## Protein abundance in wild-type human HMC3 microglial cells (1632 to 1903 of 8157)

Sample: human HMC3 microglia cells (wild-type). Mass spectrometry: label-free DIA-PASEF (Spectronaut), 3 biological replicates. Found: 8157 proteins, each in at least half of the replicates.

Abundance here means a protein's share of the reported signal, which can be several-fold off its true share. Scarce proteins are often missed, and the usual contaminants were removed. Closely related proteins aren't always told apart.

symbol,description,share (%)
IQGAP3,Ras GTPase-activating-like protein IQGAP3,0.013
SH3BGRL3,SH3 domain-binding glutamic acid-rich-like protein 3,0.013
THOC6,THO complex subunit 6,0.013
COX4I1,"Cytochrome c oxidase subunit 4 isoform 1, mitochondrial",0.013
PFDN2,Prefoldin subunit 2,0.013
MVD,Diphosphomevalonate decarboxylase,0.013
NUP43,Nucleoporin Nup43,0.013
SLIRP,"SRA stem-loop-interacting RNA-binding protein, mitochondrial",0.013
LGALS3BP,Galectin-3-binding protein,0.013
IFT27,Intraflagellar transport protein 27 homolog,0.013
NSA2,Ribosome biogenesis protein NSA2 homolog,0.013
SNRNP40,U5 small nuclear ribonucleoprotein 40 kDa protein,0.013
CDKN2AIPNL,CDKN2AIP N-terminal-like protein,0.013
DNAJC10,DnaJ homolog subfamily C member 10,0.013
RPS27L,Ribosomal protein eS27-like,0.013
XPNPEP3,Xaa-Pro aminopeptidase 3,0.013
PPAT,Amidophosphoribosyltransferase,0.013
DDX39A,ATP-dependent RNA helicase DDX39A,0.013
GSTZ1,maleylacetoacetate isomerase,0.013
DCPS,m7GpppX diphosphatase,0.013
BAIAP2L1,BAR/IMD domain-containing adapter protein 2-like 1,0.013
GNPNAT1,Glucosamine 6-phosphate N-acetyltransferase,0.013
PCNP,PEST proteolytic signal-containing nuclear protein,0.013
PIN4,Peptidyl-prolyl cis-trans isomerase NIMA-interacting 4,0.013
CPSF2,Cleavage and polyadenylation specificity factor subunit 2,0.013
K4EN11,GAPDH,0.013
C12orf57,Protein C10,0.013
ADA,Adenosine deaminase,0.013
MPI,Mannose-6-phosphate isomerase,0.013
DCTPP1,dCTP pyrophosphatase 1,0.013
DDX54,ATP-dependent RNA helicase DDX54,0.013
CTSC,Dipeptidyl peptidase 1,0.013
LYPLA1,Acyl-protein thioesterase 1,0.013
SLC16A3,Monocarboxylate transporter 4,0.012
SREK1,Splicing regulatory glutamine/lysine-rich protein 1,0.012
SPC24,Kinetochore protein Spc24,0.012
FERMT2,Fermitin family homolog 2,0.012
SMARCC1,SWI/SNF complex subunit SMARCC1,0.012
SP100,Nuclear autoantigen Sp-100,0.012
PSMB6,Proteasome subunit beta type-6,0.012
HSDL2,Hydroxysteroid dehydrogenase-like protein 2,0.012
SCPEP1,Retinoid-inducible serine carboxypeptidase,0.012
MLEC,Malectin,0.012
LAMTOR3,Ragulator complex protein LAMTOR3,0.012
TRA2A,Transformer-2 protein homolog alpha,0.012
UQCRH,"Cytochrome b-c1 complex subunit 6, mitochondrial",0.012
RPS29,Small ribosomal subunit protein uS14,0.012
POLR2D,DNA-directed RNA polymerase II subunit RPB4,0.012
PPP4R3A,Serine/threonine-protein phosphatase 4 regulatory subunit 3A,0.012
ZPR1,Zinc finger protein ZPR1,0.012
SCAMP3,Secretory carrier-associated membrane protein 3,0.012
SEC24B,Protein transport protein Sec24B,0.012
MED1,Mediator of RNA polymerase II transcription subunit 1,0.012
ZNF207,BUB3-interacting and GLEBS motif-containing protein ZNF207,0.012
NUP88,Nuclear pore complex protein Nup88,0.012
SNRPD2,Small nuclear ribonucleoprotein Sm D2,0.012
CLINT1,Clathrin interactor 1,0.012
RCC2,Protein RCC2,0.012
B4DXL5,Replication termination factor 2,0.012
SNAP29,Synaptosomal-associated protein 29,0.012
YEATS4,YEATS domain-containing protein 4,0.012
RAC2,Ras-related C3 botulinum toxin substrate 2,0.012
PNN,Pinin,0.012
UAP1L1,UDP-N-acetylhexosamine pyrophosphorylase-like protein 1,0.012
TIGAR,"Fructose-2,6-bisphosphatase TIGAR",0.012
POFUT1,GDP-fucose protein O-fucosyltransferase 1,0.012
KDM1A,Lysine-specific histone demethylase 1A,0.012
ADI1,Acireductone dioxygenase,0.012
ARFGAP1,ADP-ribosylation factor GTPase-activating protein 1,0.012
YIPF2,Protein YIPF2,0.012
GINS3,DNA replication complex GINS protein PSF3,0.012
CKS1B,Cyclin-dependent kinases regulatory subunit 1,0.012
IVD,"Isovaleryl-CoA dehydrogenase, mitochondrial",0.012
NEU1,Sialidase-1,0.012
ME2,"NAD-dependent malic enzyme, mitochondrial",0.012
HMOX2,Heme oxygenase 2,0.012
PPT1,Palmitoyl-protein thioesterase 1,0.012
PTCD3,Small ribosomal subunit protein mS39,0.012
IMPDH1,Inosine-5'-monophosphate dehydrogenase 1,0.012
IWS1,Protein IWS1 homolog,0.012
RBX1,E3 ubiquitin-protein ligase RBX1,0.012
FKBP5,Peptidyl-prolyl cis-trans isomerase FKBP5,0.012
PPP5C,Serine/threonine-protein phosphatase 5,0.012
CARM1,Histone-arginine methyltransferase CARM1,0.012
IPO11,Importin-11,0.012
IAH1,Isoamyl acetate-hydrolyzing esterase 1 homolog,0.012
SMARCC2,SWI/SNF complex subunit SMARCC2,0.012
BROX,BRO1 domain-containing protein BROX,0.012
GEMIN5,Gem-associated protein 5,0.012
NDUFS3,"NADH dehydrogenase [ubiquinone] iron-sulfur protein 3, mitochondrial",0.012
DNAJA3,"DnaJ homolog subfamily A member 3, mitochondrial",0.012
DR1,Protein Dr1,0.012
TST,Thiosulfate sulfurtransferase,0.012
LTB4DH,Prostaglandin reductase 1,0.012
GALNT3,Polypeptide N-acetylgalactosaminyltransferase 3,0.012
OXSR1,Serine/threonine-protein kinase OSR1,0.012
RDH11,Retinol dehydrogenase 11,0.012
NOL6,Nucleolar protein 6,0.012
SRSF2,Serine/arginine-rich splicing factor 2,0.012
MT1E,Metallothionein-1E,0.012
TIMM50,Mitochondrial import inner membrane translocase subunit TIM50,0.012
TTI1,TELO2-interacting protein 1 homolog,0.012
MGME1,Mitochondrial genome maintenance exonuclease 1,0.012
DNAJC2,DnaJ homolog subfamily C member 2,0.012
WDR26,WD repeat domain 26,0.012
FUBP3,Far upstream element-binding protein 3,0.012
SPIN1,Spindlin-1,0.012
POLR1B,DNA-directed RNA polymerase I subunit RPA2,0.012
FADS1,Acyl-CoA (8-3)-desaturase,0.012
MRPL4,Large ribosomal subunit protein uL4m,0.012
MEAK7,MTOR-associated protein MEAK7,0.012
INF2,Inverted formin-2,0.012
APOBEC3C,DNA dC->dU-editing enzyme APOBEC-3C,0.012
ARHGAP29,ARHGAP29,0.012
UQCC2,Ubiquinol-cytochrome c reductase complex assembly factor 2,0.012
GMPPA,Mannose-1-phosphate guanylyltransferase regulatory subunit alpha,0.012
CMTR1,Cap-specific mRNA (nucleoside-2'-O-)-methyltransferase 1,0.012
CHLSN,Protein cholesin,0.012
PAFAH1B2,Platelet-activating factor acetylhydrolase IB subunit alpha2,0.012
TP53BP1,TP53-binding protein 1,0.012
BPHL,Serine hydrolase BPHL,0.012
SUPT5H,Transcription elongation factor SPT5,0.012
STK3,Serine/threonine-protein kinase 3,0.012
MORF4L1,Mortality factor 4-like protein 1,0.012
TELO2,Telomere length regulation protein TEL2 homolog,0.012
CEP170,Centrosomal protein of 170 kDa,0.012
SNRPG,Small nuclear ribonucleoprotein G,0.012
VTA1,Vacuolar protein sorting-associated protein VTA1 homolog,0.012
CIP2A,Protein CIP2A,0.012
SUPV3L1,"ATP-dependent RNA helicase SUPV3L1, mitochondrial",0.012
NUP37,Nucleoporin Nup37,0.012
MRPL44,Large ribosomal subunit protein mL44,0.012
UBE2K,Ubiquitin-conjugating enzyme E2 K,0.012
EXOSC5,Exosome complex component RRP46,0.012
SMARCB1,SWI/SNF-related matrix-associated actin-dependent regulator of chromatin subfamily B member 1,0.012
UBXN4,UBX domain-containing protein 4,0.012
PFDN1,Prefoldin subunit 1,0.012
GFUS,GDP-L-fucose synthase,0.012
DHX29,ATP-dependent RNA helicase DHX29,0.012
ADD1,Alpha-adducin,0.012
EXOC4,Exocyst complex component 4,0.012
LBR,Delta(14)-sterol reductase LBR,0.012
DRG2,Developmentally-regulated GTP-binding protein 2,0.012
USP9X,Ubiquitin carboxyl-terminal hydrolase 9X,0.012
LMCD1,LIM and cysteine-rich domains protein 1,0.012
PIGS,GPI-anchor transamidase component PIGS,0.011
DPF2,Zinc finger protein ubi-d4,0.011
TRMT112,Multifunctional methyltransferase subunit TRM112-like protein,0.011
OGT,UDP-N-acetylglucosamine--peptide N-acetylglucosaminyltransferase 110 kDa subunit,0.011
RAVER1,"Ribonucleoprotein, PTB binding 1",0.011
VPS45,Vacuolar protein sorting-associated protein 45,0.011
CDYL,Chromodomain Y-like protein,0.011
DYNLT1,Dynein light chain Tctex-type 1,0.011
GPT2,Alanine aminotransferase 2,0.011
NLN,"Neurolysin, mitochondrial",0.011
UBASH3B,Ubiquitin-associated and SH3 domain-containing protein B,0.011
SEC61G,Protein transport protein Sec61 subunit gamma,0.011
TBCD,Tubulin-specific chaperone D,0.011
DECR1,"2,4-dienoyl-CoA reductase [(3E)-enoyl-CoA-producing], mitochondrial",0.011
PACSIN3,Protein kinase C and casein kinase substrate in neurons protein 3,0.011
GIPC1,PDZ domain-containing protein GIPC1,0.011
PSMB4,Proteasome subunit beta type-4,0.011
CD9,CD9 antigen,0.011
FAM98B,Protein FAM98B,0.011
RBM22,Pre-mRNA-splicing factor RBM22,0.011
RIN1,Ras and Rab interactor 1,0.011
PSMB7,Proteasome subunit beta type-7,0.011
BCCIP,BRCA2 and CDKN1A-interacting protein,0.011
NOC4L,Nucleolar complex protein 4 homolog,0.011
GTF3C5,General transcription factor 3C polypeptide 5,0.011
ARGLU1,Arginine and glutamate-rich protein 1,0.011
UTP14A,U3 small nucleolar RNA-associated protein 14 homolog A,0.011
NOP9,Nucleolar protein 9,0.011
BCL2L1,Bcl-2-like protein 1,0.011
PON2,Serum paraoxonase/arylesterase 2,0.011
EIF2B1,Translation initiation factor eIF2B subunit alpha,0.011
CSTF1,Cleavage stimulation factor subunit 1,0.011
NUBP2,Cytosolic Fe-S cluster assembly factor NUBP2,0.011
TPX2,Targeting protein for Xklp2,0.011
BABAM2,BRISC and BRCA1-A complex member 2,0.011
PLOD3,Multifunctional procollagen lysine hydroxylase and glycosyltransferase LH3,0.011
KDM3B,Lysine-specific demethylase 3B,0.011
YME1L1,ATP-dependent zinc metalloprotease YME1L1,0.011
NTPCR,Cancer-related nucleoside-triphosphatase,0.011
TACC3,Transforming acidic coiled-coil-containing protein 3,0.011
ABI1,Abl interactor 1,0.011
KIF22,Kinesin-like protein KIF22,0.011
GON7,EKC/KEOPS complex subunit GON7,0.011
PPP1R10,Serine/threonine-protein phosphatase 1 regulatory subunit 10,0.011
NFS1,Cysteine desulfurase,0.011
NFATC2IP,NFATC2-interacting protein,0.011
DHX30,ATP-dependent RNA helicase DHX30,0.011
STIM1,Stromal interaction molecule 1,0.011
PIR,Pirin,0.011
WDR77,Methylosome protein WDR77,0.011
PBK,Lymphokine-activated killer T-cell-originated protein kinase,0.011
RPL35,Large ribosomal subunit protein uL29,0.011
OK/KNS-cl.6,Ribosomal protein S2,0.011
HGS,Hepatocyte growth factor-regulated tyrosine kinase substrate,0.011
MAGED2,Melanoma-associated antigen D2,0.011
PHF6,PHD finger protein 6,0.011
CAT,Catalase,0.011
PAPSS1,Bifunctional 3'-phosphoadenosine 5'-phosphosulfate synthase 1,0.011
DNAJB6,DnaJ homolog subfamily B member 6,0.011
RAB13,Ras-related protein Rab-13,0.011
ANAPC7,Anaphase-promoting complex subunit 7,0.011
LIMS1,LIM and senescent cell antigen-like-containing domain protein 1,0.011
PPIL3,Peptidyl-prolyl cis-trans isomerase-like 3,0.011
RBM17,Splicing factor 45,0.011
PDLIM2,PDZ and LIM domain protein 2,0.011
TFAM,"Transcription factor A, mitochondrial",0.011
SGPL1,Sphingosine-1-phosphate lyase 1,0.011
NOL11,Nucleolar protein 11,0.011
TIPRL,TIP41-like protein,0.011
UBE2G1,Ubiquitin-conjugating enzyme E2 G1,0.011
EPHB2,Ephrin type-B receptor 2,0.011
NUSAP1,Nucleolar and spindle-associated protein 1,0.011
TEX10,Testis-expressed protein 10,0.011
S100A6,Protein S100-A6,0.011
HTRA2,"Serine protease HTRA2, mitochondrial",0.011
AURKA,Aurora kinase A,0.011
RAB14,Ras-related protein Rab-14,0.011
GSDMD,Gasdermin-D,0.011
ADAM10,Disintegrin and metalloproteinase domain-containing protein 10,0.011
TXLNA,Alpha-taxilin,0.011
PGRMC1,Membrane-associated progesterone receptor component 1,0.011
VDAC3,Non-selective voltage-gated ion channel VDAC3,0.011
DNMT1,DNA (cytosine-5)-methyltransferase 1,0.011
BID,BH3-interacting domain death agonist,0.011
CIAPIN1,Anamorsin,0.011
SFN,14-3-3 protein sigma,0.011
A0A8I5KWQ7,FERM domain-containing protein,0.011
PKN2,Serine/threonine-protein kinase N2,0.011
DNPEP,Aspartyl aminopeptidase,0.011
RANBP2,E3 SUMO-protein ligase RanBP2,0.011
TRMT10C,tRNA methyltransferase 10 homolog C,0.011
TOMM7,Mitochondrial import receptor subunit TOM7 homolog,0.011
MAP1A,Microtubule-associated protein 1A,0.011
THOC1,THO complex subunit 1,0.011
MICALL1,MICAL-like protein 1,0.011
CUL2,Cullin-2,0.011
LNPK,Endoplasmic reticulum junction formation protein lunapark,0.011
A8K4Q9,hexokinase,0.011
NAA50,"N-alpha-acetyltransferase 50, NatE catalytic subunit",0.011
OSBPL11,Oxysterol-binding protein-related protein 11,0.011
MRPL21,Large ribosomal subunit protein bL21m,0.011
MRPS21,Small ribosomal subunit protein bS21m,0.011
TSNAX,Translin-associated protein X,0.011
RCL1,RNA 3'-terminal phosphate cyclase-like protein,0.011
MYO1C,"Myosin IC, isoform CRA_a",0.011
DCTN4,Dynactin subunit 4,0.011
TMEM11,"Transmembrane protein 11, mitochondrial",0.011
PGP,Glycerol-3-phosphate phosphatase,0.011
ATP6V1E1,V-type proton ATPase subunit E 1,0.011
ISOC1,Isochorismatase domain-containing protein 1,0.011
CCNB1,G2/mitotic-specific cyclin-B1,0.011
QKI,KH domain-containing RNA-binding protein QKI,0.011
GNA13,Guanine nucleotide-binding protein subunit alpha-13,0.011
KIF2A,Kinesin-like protein KIF2A,0.011
INPPL1,"Phosphatidylinositol 3,4,5-trisphosphate 5-phosphatase 2",0.011
GTF2F2,General transcription factor IIF subunit 2,0.011
PEF1,Peflin,0.011
PALM2AKAP2,PALM2-AKAP2 fusion protein,0.011
MED15,Mediator of RNA polymerase II transcription subunit 15,0.011
BRD4,Bromodomain-containing protein 4,0.011
ATP5PB,"ATP synthase peripheral stalk subunit b, mitochondrial",0.011
MPST,3-mercaptopyruvate sulfurtransferase,0.011
FUS,RNA-binding protein FUS,0.011
PDHX,"Pyruvate dehydrogenase protein X component, mitochondrial",0.011
AP2S1,AP-2 complex subunit sigma,0.011
ANLN,Anillin,0.011
SYMPK,Symplekin,0.011